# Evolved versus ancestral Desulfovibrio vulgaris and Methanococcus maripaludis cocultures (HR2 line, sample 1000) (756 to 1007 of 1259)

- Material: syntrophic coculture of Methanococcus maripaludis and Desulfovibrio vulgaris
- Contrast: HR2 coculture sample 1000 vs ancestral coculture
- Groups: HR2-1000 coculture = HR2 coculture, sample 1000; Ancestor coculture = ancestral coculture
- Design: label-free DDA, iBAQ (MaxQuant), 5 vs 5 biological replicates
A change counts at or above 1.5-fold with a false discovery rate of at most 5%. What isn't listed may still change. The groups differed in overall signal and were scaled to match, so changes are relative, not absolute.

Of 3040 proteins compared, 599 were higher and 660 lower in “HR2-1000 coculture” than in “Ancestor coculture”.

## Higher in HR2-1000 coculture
DVU_0550 (High-affinity branched-chain amino acid ABC transporter, ATP binding protein): 2.1x, 5/5 agree; metF (Methylenetetrahydrofolate reductase): 2.1x, 5/5 agree; MMP0532 (Uncharacterized protein) from Methanococcus maripaludis: 2.1x, 4/4 agree; hemB (Delta-aminolevulinic acid dehydratase): 2.1x, 5/5 agree; DVU_0437 (Efflux transporter, RND family, MFP subunit): 2.1x, 5/5 agree; hdrC1 (H(2)/formate:CoB-CoM heterodisulfide,ferredoxin reductase subunit C1) from Methanococcus maripaludis: 2.1x, 5/5 agree; DVU_1933 (Peptidase, PfpI family): 2.1x, 5/5 agree; DVU_1882 (HDIG domain protein): 2.1x, 5/5 agree; atpA (A-type ATP synthase subunit A) from Methanococcus maripaludis: 2.1x, 5/5 agree; DVU_0964 (Glutamate dehydrogenase): 2.1x, 5/5 agree; DVU_3154 (dITP/XTP pyrophosphatase): 2.1x, 5/5 agree; DVU_0993 (Uncharacterized protein): 2.1x, 5/5 agree; DVU_1431 (Hpt domain protein/STAS domain protein): 2.1x, 5/5 agree; MMP0913 (Conserved hypothetical archaeal protein) from Methanococcus maripaludis: 2.1x, 5/5 agree; trmH (tRNA (guanosine(18)-2-O)-methyltransferase): 2x, 5/5 agree; DVU_0295 (Amine oxidase, flavin-containing): 2x, 5/5 agree; DVU_0551 (High-affinity branched-chain amino acid ABC transporter ATP-binding protein): 2x, 5/5 agree; DVU_0884 (Ferredoxin-thioredoxin reductase subunit B): 2x, 5/5 agree; DVU_2487 (GAF domain-containing protein): 2x, 5/5 agree; cyf (Cytochrome c-553): 2x, 5/5 agree; DVU_2439 (Efflux transporter, RND family, MFP subunit): 2x, 5/5 agree; DVU_0544 (Biotin_lipoyl_2 domain-containing protein): 2x, 5/5 agree; mfd (Transcription-repair-coupling factor): 2x, 5/5 agree; DVU_0348 (Transferase): 2x, 5/5 agree; DVU_2206 (YheO domain protein): 2x, 5/5 agree; DVU_3102 (TonB family protein): 2x, 5/5 agree.
MMP0476 (Addiction module RelE/StbE family toxin) from Methanococcus maripaludis: 2x, 3/3 agree; DVU_0995 (ThiJ/PfpI family protein): 2x, 5/5 agree; ppsA (Phosphoenolpyruvate synthase) from Methanococcus maripaludis: 2x, 5/5 agree; hemC (Porphobilinogen deaminase): 2x, 5/5 agree; MMP0387 (Microsomal signal peptidase 21 KD subunit) from Methanococcus maripaludis: 2x, 5/5 agree; ugd (UDP-glucose 6-dehydrogenase): 2x, 5/5 agree; DVU_2336 (Carboxyl-terminal protease): 2x, 5/5 agree; dapF (Diaminopimelate epimerase): 2x, 5/5 agree; DVU_1370 (Uncharacterized protein): 2x, 5/5 agree; DVU_0070 (Ser/Thr protein phosphatase family protein): 2x, 5/5 agree; MMP0569 (S-layer protein (TIGR01564 family)) from Methanococcus maripaludis: 2x, 5/5 agree; DVU_1937 (Phosphonate ABC transporter, periplasmic phosphonate-binding protein, putative): 2x, 5/5 agree; DVU_0227 (YfbU family protein): 1.9x, 5/5 agree; DVU_1464 (Heptosyltransferase family protein): 1.9x, 5/5 agree; uup (ATP-binding protein Uup): 1.9x, 5/5 agree; atpB (A-type ATP synthase subunit B) from Methanococcus maripaludis: 1.9x, 5/5 agree; DVU_0595 (DrsE domain-containing protein): 1.9x, 5/5 agree; MMP1317 (Uncharacterized protein) from Methanococcus maripaludis: 1.9x, 5/5 agree; mtaD (5-methylthioadenosine/S-adenosylhomocysteine deaminase): 1.9x, 5/5 agree; ade (Adenine deaminase): 1.9x, 5/5 agree; MMP0192 (Uncharacterized protein) from Methanococcus maripaludis: 1.9x, 4/4 agree; DVU_0968 (Amino acid ABC transporter, ATP-binding protein): 1.9x, 5/5 agree; hmdII (H(2)-forming methylenetetrahydromethanopterin dehydrogenase related protein) from Methanococcus maripaludis: 1.9x, 5/5 agree; MMP1156 (CMD domain-containing protein) from Methanococcus maripaludis: 1.9x, 5/5 agree; DVU_2201 (Alcohol dehydrogenase, iron-containing): 1.9x, 5/5 agree; DVU_0280 (Glycosyl transferase, group 1 family protein): 1.9x, 5/5 agree.
DVU_2763 (TPR/GGDEF domain protein): 1.9x, 5/5 agree; DVU_0061 (Efflux pump membrane transporter): 1.9x, 5/5 agree; DVU_1783 (Cysteine-rich domain protein): 1.9x, 5/5 agree; DVU_0857 (Radical SAM domain protein): 1.9x, 5/5 agree; pfdA (Prefoldin subunit alpha) from Methanococcus maripaludis: 1.9x, 5/5 agree; DVU_2289 (Hydrogenase, CooX subunit, putative): 1.9x, 5/5 agree; ftsA-2 (Coenzyme F390 synthetase) from Methanococcus maripaludis: 1.9x, 5/5 agree; hpt (Hypoxanthine phosphoribosyltransferase): 1.9x, 5/5 agree; gpmI (2,3-bisphosphoglycerate-independent phosphoglycerate mutase): 1.9x, 5/5 agree; DVU_0358 (Class I SAM-dependent methyltransferase): 1.9x, 5/5 agree; DVU_2299 (Glycine/betaine/L-proline ABC transporter, ATP binding protein): 1.9x, 5/5 agree; cheA-3 (Histidine kinase): 1.9x, 5/5 agree; atpD (ATP synthase subunit beta): 1.9x, 5/5 agree; DVU_0240 (PilZ domain-containing protein): 1.9x, 5/5 agree; MMP0965 (Formylmethanofuran dehydrogenase subunit E related protein) from Methanococcus maripaludis: 1.9x, 5/5 agree; bamA (Outer membrane protein assembly factor BamA): 1.9x, 5/5 agree; bamD (Outer membrane protein assembly factor BamD): 1.9x, 5/5 agree; secY (Protein translocase subunit SecY) from Methanococcus maripaludis: 1.9x, 5/5 agree; rnj (Ribonuclease J): 1.9x, 5/5 agree; hisA (1-(5-phosphoribosyl)-5-[(5-phosphoribosylamino)methylideneamino] imidazole-4-carboxamide isomerase): 1.9x, 5/5 agree; DVU_2114 (Sigma-54 dependent transcriptional regulator/response regulator): 1.9x, 5/5 agree; ahbA (Siroheme decarboxylase alpha subunit): 1.9x, 5/5 agree; MMP0278 (CBS domain-containing protein) from Methanococcus maripaludis: 1.9x, 5/5 agree; glpX (Fructose-1,6-bisphosphatase): 1.9x, 5/5 agree; fliN (Flagellar motor switch protein FliN): 1.8x, 5/5 agree; atpD (A-type ATP synthase subunit D) from Methanococcus maripaludis: 1.8x, 5/5 agree.
DVU_3101 (TonB protein, putative): 1.8x, 5/5 agree; DVU_3230 (Flagellar synthesis regulator FleN): 1.8x, 5/5 agree; argJ (Arginine biosynthesis bifunctional protein ArgJ): 1.8x, 5/5 agree; DVU_0278 (Glyoxalase family protein): 1.8x, 5/5 agree; DVU_2415 (DAC domain-containing protein): 1.8x, 5/5 agree; DVU_1220 (Nitroreductase family protein): 1.8x, 5/5 agree; DVU_1412 (D-isomer specific 2-hydroxyacid dehydrogenase family protein): 1.8x, 5/5 agree; eif5a (Translation initiation factor 5A) from Methanococcus maripaludis: 1.8x, 5/5 agree; DVU_3347 (Pyruvate ferredoxin/flavodoxin oxidoreductase family protein): 1.8x, 5/5 agree; DVU_0531 (Protein DVU_0531): 1.8x, 5/5 agree; DVU_0095 (Putrescine-binding periplasmic protein): 1.8x, 5/5 agree; lys1 (Saccharopine dehydrogenase): 1.8x, 5/5 agree; DVU_1864 (DNA-binding protein HU, beta subunit, putative): 1.8x, 5/5 agree; infA1 (Translation initiation factor IF-1 1): 1.8x, 5/5 agree; MMP1159 (Ferritin) from Methanococcus maripaludis: 1.8x, 5/5 agree; DVU_2785 (Transcriptional regulator, GntR family): 1.8x, 5/5 agree; DVU_1627 (ABC transporter, ATP-binding protein): 1.8x, 5/5 agree; DVU_1291 (RsbRD_N domain-containing protein): 1.8x, 5/5 agree; DVU_0047 (Flagellar protein FliL): 1.8x, 5/5 agree; DVU_3132 (Glycerol-3-phosphate dehydrogenase): 1.8x, 5/5 agree; DVU_0941 (Peptidase, M16 family): 1.8x, 5/5 agree; atpF (ATP synthase subunit b): 1.8x, 5/5 agree; DVU_2310 (Metallo-beta-lactamase family protein): 1.8x, 5/5 agree; dut (Deoxyuridine 5-triphosphate nucleotidohydrolase): 1.8x, 5/5 agree; DVU_0637 (FAD-dependent protein C-terminal domain-containing protein): 1.8x, 5/5 agree; cheV-1 (Chemotaxis protein CheV): 1.8x, 5/5 agree.
pdxA (Pyridoxal phosphate biosynthetic protein PdxA): 1.8x, 5/5 agree; DVU_1064 (Aconitate hydratase A): 1.8x, 5/5 agree; cheA (Chemotaxis protein CheA) from Methanococcus maripaludis: 1.8x, 5/5 agree; phnC (Phosphonates import ATP-binding protein PhnC): 1.8x, 5/5 agree; eno (Enolase) from Methanococcus maripaludis: 1.8x, 5/5 agree; infC (Translation initiation factor IF-3): 1.7x, 5/5 agree; DVU_1901 (Peptidyl-prolyl cis-trans isomerase domain protein): 1.7x, 5/5 agree; glgA (Glycogen synthase): 1.7x, 5/5 agree; DVU_3356 (NAD-dependent epimerase/dehydratase family protein): 1.7x, 5/5 agree; rlmE (Ribosomal RNA large subunit methyltransferase E): 1.7x, 5/5 agree; DVU_0722 (Response regulator): 1.7x, 5/5 agree; porC (Pyruvate oxidoreductase (Synthase) subunit gamma) from Methanococcus maripaludis: 1.7x, 5/5 agree; DVU_1758 (Lipoprotein, putative): 1.7x, 5/5 agree; atpG (ATP synthase gamma chain): 1.7x, 5/5 agree; rsfS (Ribosomal silencing factor RsfS): 1.7x, 5/5 agree; glmU (Bifunctional protein GlmU): 1.7x, 5/5 agree; DVU_2324 (Copper-translocating P-type ATPase): 1.7x, 5/5 agree; DVU_0883 (Glutaredoxin, putative): 1.7x, 5/5 agree; DVU_1585 (5-methyltetrahydrofolate--homocysteine methyltransferase): 1.7x, 5/5 agree; DVU_1985 (Conserved domain protein): 1.7x, 5/5 agree; DVU_3033 (Iron-sulfur cluster-binding protein): 1.7x, 5/5 agree; hmgA (3-hydroxy-3-methylglutaryl coenzyme A reductase) from Methanococcus maripaludis: 1.7x, 5/5 agree.

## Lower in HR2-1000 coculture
ilvN (Acetohydroxyacid synthase small subunit) from Methanococcus maripaludis: 2.3x, 5/5 agree; MMP1489 (Bifunctional NADP phosphatase/NAD kinase) from Methanococcus maripaludis: 2.3x, 5/5 agree; bioB (Biotin synthetase) from Methanococcus maripaludis: 2.3x, 5/5 agree; eif1a (Translation initiation factor 1A) from Methanococcus maripaludis: 2.3x, 5/5 agree; DVU_0610 (MlaD domain-containing protein) from Nitratidesulfovibrio vulgaris: 2.2x, 5/5 agree; mptA (GTP cyclohydrolase MptA) from Methanococcus maripaludis: 2.2x, 5/5 agree; hysA (Periplasmic) from Nitratidesulfovibrio vulgaris: 2.2x, 5/5 agree; pyrI (Aspartate carbamoyltransferase regulatory chain) from Methanococcus maripaludis: 2.2x, 5/5 agree; MMP0235 (Uncharacterized protein) from Methanococcus maripaludis: 2.2x, 5/5 agree; MMP1611 (Proteasome assembly chaperone family protein) from Methanococcus maripaludis: 2.2x, 5/5 agree; MMP0338 (UPF0284 protein MMP0338) from Methanococcus maripaludis: 2.2x, 2/2 agree; MMP0146 (Phytoene dehydrogenase-like protein) from Methanococcus maripaludis: 2.2x, 5/5 agree; rpl13 (Large ribosomal subunit protein uL13) from Methanococcus maripaludis: 2.2x, 5/5 agree; flaI (Flagella accessory protein I) from Methanococcus maripaludis: 2.2x, 5/5 agree; MMP0657 (UPF0237 protein MMP0657) from Methanococcus maripaludis: 2.2x, 4/4 agree; MMP0883 (Uncharacterized protein) from Methanococcus maripaludis: 2.2x, 5/5 agree; gatB (Aspartyl/glutamyl-tRNA(Asn/Gln) amidotransferase subunit B) from Methanococcus maripaludis: 2.2x, 5/5 agree; mfnB ((5-formylfuran-3-yl)methyl phosphate synthase) from Methanococcus maripaludis: 2.2x, 5/5 agree; MMP1610 (Uncharacterized protein) from Methanococcus maripaludis: 2.2x, 5/5 agree; rpl3 (Large ribosomal subunit protein uL3) from Methanococcus maripaludis: 2.2x, 5/5 agree; purF (Amidophosphoribosyltransferase) from Methanococcus maripaludis: 2.2x, 5/5 agree; DVU_0939 (Uncharacterized protein) from Nitratidesulfovibrio vulgaris: 2.2x, 5/5 agree; rpl6 (Large ribosomal subunit protein uL6) from Methanococcus maripaludis: 2.2x, 5/5 agree; MMP1116 (Endoglucanase) from Methanococcus maripaludis: 2.1x, 5/5 agree; DVU_0298 (PBS lyase HEAT domain protein repeat-containing protein) from Nitratidesulfovibrio vulgaris: 2.1x, 5/5 agree; MMP1721 (Conserved hypothetical archaeal protein) from Methanococcus maripaludis: 2.1x, 5/5 agree; glmS (Glutamine--fructose-6-phosphate aminotransferase [isomerizing]) from Methanococcus maripaludis: 2.1x, 5/5 agree; mqnA (Chorismate dehydratase) from Nitratidesulfovibrio vulgaris: 2.1x, 5/5 agree.
rluC (Ribosomal large subunit pseudouridine synthase C) from Nitratidesulfovibrio vulgaris: 2.1x, 5/5 agree; dcd (dCTP deaminase, dUMP-forming) from Methanococcus maripaludis: 2.1x, 5/5 agree; DVU_3225 (DUF2802 domain-containing protein) from Nitratidesulfovibrio vulgaris: 2.1x, 5/5 agree; pspC (Phage shock protein C) from Nitratidesulfovibrio vulgaris: 2.1x, 5/5 agree; DVU_0940 (GGDEF domain protein) from Nitratidesulfovibrio vulgaris: 2.1x, 5/5 agree; def (Peptide deformylase) from Nitratidesulfovibrio vulgaris: 2.1x, 5/5 agree; secG (Protein-export membrane protein SecG) from Nitratidesulfovibrio vulgaris: 2.1x, 5/5 agree; DVU_0265 (Membrane protein, putative) from Nitratidesulfovibrio vulgaris: 2.1x, 5/5 agree; DVU_1246 (Membrane protein, putative) from Nitratidesulfovibrio vulgaris: 2.1x, 4/4 agree; MMP0409 (Conserved hypothetical archaeal protein) from Methanococcus maripaludis: 2.1x, 5/5 agree; fwdC (Tungsten-containing formylmethanofuran dehydrogenase 2 subunit C) from Methanococcus maripaludis: 2.1x, 5/5 agree; rps4e (Small ribosomal subunit protein eS4) from Methanococcus maripaludis: 2.1x, 5/5 agree; bfr (Bacterioferritin) from Nitratidesulfovibrio vulgaris: 2.1x, 5/5 agree; purD (Phosphoribosylamine--glycine ligase) from Methanococcus maripaludis: 2.1x, 5/5 agree; MMP1241 (Uncharacterized protein) from Methanococcus maripaludis: 2.1x, 5/5 agree; rpmB (Large ribosomal subunit protein bL28) from Nitratidesulfovibrio vulgaris: 2.1x, 5/5 agree; DVU_0606 (Transcriptional regulator, ArsR family/methyltransferase, UbiE/COQ5 family) from Nitratidesulfovibrio vulgaris: 2.1x, 5/5 agree; hsdM (Site-specific DNA-methyltransferase (adenine-specific)) from Nitratidesulfovibrio vulgaris: 2.1x, 5/5 agree; DVU_1804 (Glycosyl transferase, group 1 family protein) from Nitratidesulfovibrio vulgaris: 2.1x, 5/5 agree; nrdD (Anaerobic Ribonucleoside-triphosphate reductase) from Methanococcus maripaludis: 2.1x, 5/5 agree; DVU_2993 (Glycosyl transferase, group 1/2 family protein) from Nitratidesulfovibrio vulgaris: 2.1x, 5/5 agree; DVU_2104 (Iron-sulfur cluster-binding/ATPase domain protein) from Nitratidesulfovibrio vulgaris: 2.1x, 5/5 agree; MMP1302 (Selenium-binding protein) from Methanococcus maripaludis: 2.1x, 5/5 agree; MMP0076 (TRAM domain-containing protein) from Methanococcus maripaludis: 2.1x, 5/5 agree; pyrG (CTP synthase) from Methanococcus maripaludis: 2.1x, 5/5 agree; MMP0143 (DUF2117 domain-containing protein) from Methanococcus maripaludis: 2.1x, 5/5 agree; topA (DNA topoisomerase 1) from Methanococcus maripaludis: 2.1x, 5/5 agree; argB (Acetylglutamate kinase) from Methanococcus maripaludis: 2.1x, 5/5 agree.
MMP0902 (UPF0107 protein MMP0902) from Methanococcus maripaludis: 2x, 5/5 agree; glnB-1 (Nitrogen regulatory protein P-II) from Nitratidesulfovibrio vulgaris: 2x, 5/5 agree; MMP1424 (Oligosaccharyl transferase) from Methanococcus maripaludis: 2x, 5/5 agree; thrS (Threonine--tRNA ligase) from Methanococcus maripaludis: 2x, 5/5 agree; DVU_0769 (Pyridoxal kinase) from Nitratidesulfovibrio vulgaris: 2x, 5/5 agree; MMP0451 (Nitro_FeMo-Co domain-containing protein) from Methanococcus maripaludis: 2x, 5/5 agree; cobA (Uroporphyrin-III C-methyltransferase) from Methanococcus maripaludis: 2x, 5/5 agree; aspS (Aspartate--tRNA(Asp/Asn) ligase) from Methanococcus maripaludis: 2x, 5/5 agree; rpo1C (DNA-directed RNA polymerase subunit Rpo1C) from Methanococcus maripaludis: 2x, 5/5 agree; rps15 (Small ribosomal subunit protein uS15) from Methanococcus maripaludis: 2x, 5/5 agree; MMP1299 (Carbonic anhydrase) from Methanococcus maripaludis: 2x, 5/5 agree; rnpA (Ribonuclease P protein component) from Nitratidesulfovibrio vulgaris: 2x, 4/4 agree; DVU_2251 (DNA-binding protein) from Nitratidesulfovibrio vulgaris: 2x, 5/5 agree; MMP1067 (Uncharacterized iron-sulfur protein MMP1067) from Methanococcus maripaludis: 2x, 5/5 agree; MMP0369 (Methanogen extracellular protein (TIGR04279 family)) from Methanococcus maripaludis: 2x, 5/5 agree; truD1 (Probable tRNA pseudouridine synthase D 1) from Methanococcus maripaludis: 2x, 3/3 agree; DVU_3079 (Glyoxalase family protein) from Nitratidesulfovibrio vulgaris: 2x, 5/5 agree; DVU_1768 (GTP-binding protein) from Nitratidesulfovibrio vulgaris: 2x, 3/3 agree; DVU_2308 (YhcH/YjgK/YiaL family protein) from Nitratidesulfovibrio vulgaris: 2x, 4/5 agree; rps7 (Small ribosomal subunit protein uS7) from Methanococcus maripaludis: 2x, 5/5 agree; tilS (tRNA(Ile)-lysidine synthase) from Nitratidesulfovibrio vulgaris: 2x, 4/4 agree; DVU_2052 (Glycosyl transferase, group 2 family protein) from Nitratidesulfovibrio vulgaris: 2x, 5/5 agree; MMP1585 (Arginase) from Methanococcus maripaludis: 2x, 5/5 agree; DVU_0186 (DUF169 domain-containing protein) from Nitratidesulfovibrio vulgaris: 2x, 5/5 agree; fwdF (Tungsten containing formylmethanofuran dehydrogenase, subunit F) from Methanococcus maripaludis: 2x, 5/5 agree; aroC (Chorismate synthase) from Methanococcus maripaludis: 2x, 5/5 agree; DVU_2103 (Iron-sulfur cluster-binding/ATPase domain protein) from Nitratidesulfovibrio vulgaris: 2x, 5/5 agree; MMP0549 (Uncharacterized protein) from Methanococcus maripaludis: 2x, 5/5 agree.
DVU_2792 (Electron transport complex protein RnfC, putative) from Nitratidesulfovibrio vulgaris: 2x, 5/5 agree; icd (Isocitrate dehydrogenase (NADP(+))) from Nitratidesulfovibrio vulgaris: 2x, 4/5 agree; MMP1568 (Conserved hypothetical archaeal protein) from Methanococcus maripaludis: 2x, 5/5 agree; DVU_2407 (Isoprenylcysteine carboxyl methyltransferase) from Nitratidesulfovibrio vulgaris: 2x, 5/5 agree; DVU_0058 (Efflux transporter, RND family, MFP subunit) from Nitratidesulfovibrio vulgaris: 2x, 5/5 agree; pyrB (Aspartate carbamoyltransferase catalytic subunit) from Methanococcus maripaludis: 2x, 5/5 agree; minD (Septum formation inhibitor-activating ATPase) from Methanococcus maripaludis: 2x, 5/5 agree; MMP0658 (FeMo cofactor biosynthesis protein NifB) from Methanococcus maripaludis: 2x, 5/5 agree; DVU_3308 (UPF0173 metal-dependent hydrolase DVU_3308) from Nitratidesulfovibrio vulgaris: 2x, 5/5 agree; rps4 (Small ribosomal subunit protein uS4) from Methanococcus maripaludis: 2x, 5/5 agree; MMP0739 (Asp/Glu racemase:Aspartate racemase) from Methanococcus maripaludis: 1.9x, 5/5 agree; fusA (Elongation factor 2) from Methanococcus maripaludis: 1.9x, 5/5 agree; DVUA0147 (ABC transporter substrate-binding protein) from Nitratidesulfovibrio vulgaris: 1.9x, 4/4 agree; gatA (Glutamyl-tRNA(Gln) amidotransferase subunit A) from Methanococcus maripaludis: 1.9x, 5/5 agree; DVU_0971 (Molybdenum cofactor biosynthesis protein) from Nitratidesulfovibrio vulgaris: 1.9x, 5/5 agree; MMP0213 (Triphosphoribosyl-dephospho-CoA synthetase related protein) from Methanococcus maripaludis: 1.9x, 5/5 agree; DVU_3171 (Cytochrome c3) from Nitratidesulfovibrio vulgaris: 1.9x, 5/5 agree; nrfA (Cytochrome c nitrite reductase subunit NrfA) from Nitratidesulfovibrio vulgaris: 1.9x, 5/5 agree; rpoD (DNA-directed RNA polymerase, subunit D) from Methanococcus maripaludis: 1.9x, 5/5 agree; MMP1569 (Conserved hypothetical archaeal protein) from Methanococcus maripaludis: 1.9x, 5/5 agree; purP (5-formaminoimidazole-4-carboxamide-1-(beta)-D-ribofuranosyl 5'-monophosphate synthetase) from Methanococcus maripaludis: 1.9x, 5/5 agree; hisF (Imidazole glycerol phosphate synthase subunit HisF) from Methanococcus maripaludis: 1.9x, 5/5 agree; rpsH (Small ribosomal subunit protein uS8) from Nitratidesulfovibrio vulgaris: 1.9x, 5/5 agree; DVU_0260 (Response regulator) from Nitratidesulfovibrio vulgaris: 1.9x, 3/3 agree; DVU_0259 (DNA-binding response regulator) from Nitratidesulfovibrio vulgaris: 1.9x, 5/5 agree; DVU_2642 (Alanyl-tRNA synthetase family protein, putative) from Nitratidesulfovibrio vulgaris: 1.9x, 3/3 agree; rps19e (30S ribosomal protein S19e) from Methanococcus maripaludis: 1.9x, 5/5 agree; rpl1 (Large ribosomal subunit protein uL1) from Methanococcus maripaludis: 1.9x, 5/5 agree.
trpS (Tryptophan--tRNA ligase) from Methanococcus maripaludis: 1.9x, 5/5 agree; DVU_3084 (Transcriptional regulator, putative) from Nitratidesulfovibrio vulgaris: 1.9x, 5/5 agree; DVU_0773 (Uncharacterized protein) from Nitratidesulfovibrio vulgaris: 1.9x, 5/5 agree; DVU_0584 (Transposase, putative) from Nitratidesulfovibrio vulgaris: 1.9x, 5/5 agree; DVU_1942 (DAK2 domain/degV family protein) from Nitratidesulfovibrio vulgaris: 1.9x, 5/5 agree; rps17e (Small ribosomal subunit protein eS17) from Methanococcus maripaludis: 1.9x, 5/5 agree; DVU_0539 (Sigma-54 dependent DNA-binding response regulator) from Nitratidesulfovibrio vulgaris: 1.9x, 5/5 agree; DVU_2109 (Iron-sulfur cluster carrier protein) from Nitratidesulfovibrio vulgaris: 1.9x, 5/5 agree; DVU_1262 (Twitching motility protein PilT) from Nitratidesulfovibrio vulgaris: 1.8x, 5/5 agree; DVU_0266 (Uncharacterized protein) from Nitratidesulfovibrio vulgaris: 1.8x, 5/5 agree; DVU_0327 (Exopolysaccharide biosynthesis protein, putative) from Nitratidesulfovibrio vulgaris: 1.8x, 5/5 agree; MMP1223 (Conserved hypothetical archaeal protein) from Methanococcus maripaludis: 1.8x, 5/5 agree; rpoB1 (DNA-directed RNA polymerase subunit beta) from Methanococcus maripaludis: 1.8x, 5/5 agree; DVU_2441 (Heat shock protein, Hsp20 family) from Nitratidesulfovibrio vulgaris: 1.8x, 5/5 agree.